Rattus norvegicus Splicing factor U2AF subunit (U2af2) [F2Z3T9]

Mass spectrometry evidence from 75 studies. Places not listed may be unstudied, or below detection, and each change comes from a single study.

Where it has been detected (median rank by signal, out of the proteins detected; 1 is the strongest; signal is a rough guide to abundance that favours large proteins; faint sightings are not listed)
INS-1E cells  no. 540 of 6300 (2 studies, 440 to 640)
NR8383 cells  no. 550 of 6000 (1 study)
thymus  no. 450 of 3800 (1 study)
INS-1 cells  no. 540 of 5000 (1 study)
heart primordium  no. 660 of 7200 (1 study)
prostate  no. 530 of 3900 (1 study)
bone marrow mesenchymal stromal cells  no. 740 of 7300 (1 study)
astrocytes  no. 540 of 3700 (1 study)
primitive heart tube  no. 760 of 7100 (1 study)
testis  no. 610 of 4400 (2 studies, 580 to 630)
RCS cells  no. 540 of 3400 (1 study)
lung  no. 890 of 7600 (2 studies, 810 to 970)
atrial cardiomyocytes  no. 680 of 4400 (1 study)
PC12 cells  no. 660 of 3700 (2 studies, 330 to 980)
cultured neuronal cells  no. 860 of 6300 (1 study)
R28 cells  no. 810 of 4200 (1 study)
oligodendrocyte precursor cells  no. 840 of 3400 (1 study)
ovary  no. 750 of 2400 (1 study)
neurointermediate lobe of pituitary  no. 1300 of 7400 (2 studies, 960 to 1700)
cortical neurons  no. 960 of 3300 (2 studies, 910 to 1000)
kidney  no. 1200 of 5100 (3 studies, 1100 to 2000)
biotube graft  no. 700 of 1600 (1 study)
colon  no. 760 of 1800 (1 study)
submandibular gland  no. 1200 of 4700 (1 study)
glomerulus  no. 1500 of 6200 (1 study)
cardiomyocytes  no. 1200 of 4000 (3 studies, 1100 to 1400)
cardiomyocyte-neuron co-culture  no. 1000 of 2500 (1 study)
cardiac fibroblasts  no. 1100 of 2800 (1 study)
nucleus accumbens  no. 1700 of 5900 (2 studies, 1400 to 1900)
medial amygdala  no. 1500 of 4500 (1 study)
spinal cord  no. 1800 of 6700 (2 studies, 1300 to 2400)
kidney tubules  no. 1800 of 5900 (1 study)
left atrium  no. 1700 of 5600 (1 study)
skeletal muscle  no. 1400 of 3400 (1 study)
ependymal cells  no. 790 of 1100 (1 study)
right atrium  no. 1800 of 5700 (1 study)
left ventricle  no. 1800 of 5400 (1 study)
right ventricle  no. 1800 of 5300 (1 study)
medial prefrontal cortex  no. 1700 of 4500 (1 study)
brain  no. 1500 of 3600 (4 studies, 1000 to 2500)
hippocampus  no. 1700 of 4400 (7 studies, 1600 to 2900)
heart  no. 1800 of 4500 (4 studies, 1500 to 3000)
heart left ventricle  no. 1600 of 3300 (4 studies, 1500 to 2300)
liver  no. 1700 of 3500 (7 studies, 990 to 2700)
spermatids  no. 2100 of 4200 (1 study)
frontal cortex  no. 2500 of 5800 (2 studies, 2300 to 2600)
spermatocytes  no. 2200 of 4300 (1 study)
Sertoli cells  no. 2200 of 4400 (1 study)
neocortex  no. 2200 of 3300 (1 study)
cerebral cortex  no. 2600 of 3900 (1 study)

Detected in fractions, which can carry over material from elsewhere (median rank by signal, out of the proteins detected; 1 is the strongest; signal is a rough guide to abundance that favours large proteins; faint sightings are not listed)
INS-1E cells, nucleus  no. 110 of 9300 (1 study)
INS-1E cells, membranes  no. 220 of 9300 (1 study)
forebrain, nucleus  no. 150 of 850 (1 study)
liver, microsomes  no. 1100 of 5400 (1 study)

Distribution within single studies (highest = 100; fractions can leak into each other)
testis 100, lung 53, kidney 53, skeletal muscle 33
fractions of INS-1E cells: nucleus 100, membranes 32, whole 15, cytoplasm 1

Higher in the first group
angiotumoroid (tumor cells plus microvascular fragments) vs tumor cell spheroid [angiotumoroids of primary rat breast tumor cells co-cultured with adipose-derived microvascular fragments in low-attachment culture vs spheroids of primary rat breast tumor cells grown in low-attachment culture]: 1.6-fold (n=4)

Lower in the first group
7-day myotubes vs undifferentiated myoblasts [membrane-enriched fraction of rat L6 myoblast cell line differentiated into myotubes]: 1.3-fold (n=3)
2 µM tebufenpyrad (24 h) vs DMSO solvent control [primary rat hepatocytes in culture]: 3.2-fold (n=3)

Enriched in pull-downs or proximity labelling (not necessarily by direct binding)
UV crosslinked vs non-crosslinked, untreated cells [RNA-interactome-capture pull-downs from cultured neonatal rat cardiomyocytes]: 4.2-fold (n=2)
PDE3A1-mCherry pull-down vs mCherry alone [RFP-Trap pull-downs from neonatal rat ventricular myocytes]: quantified only in PDE3A1 bait (n=3)

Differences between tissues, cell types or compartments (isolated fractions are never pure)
C6 glioma cells vs astrocytes [Rattus norvegicus]: 1.5-fold higher (n=11)
cytoplasm vs total lysate [Rattus norvegicus INS-1E cells]: 15-fold lower (n=3)
membrane fraction vs total lysate [Rattus norvegicus INS-1E cells]: 1.7-fold higher (n=3)
nucleus vs total lysate [Rattus norvegicus INS-1E cells]: 6.3-fold higher (n=3)
testis vs kidney [Rattus norvegicus]: 1.9-fold higher (n=4)
testis vs liver [Rattus norvegicus]: 2.1-fold higher (n=3)

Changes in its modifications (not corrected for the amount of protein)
S79 phosphorylation (F2Z3T9): myocardial hypertrophy and fibrosis model vs control [rat cardiac cells in an in vitro model of myocardial hypertrophy and fibrosis]: 1.7-fold higher (n=3)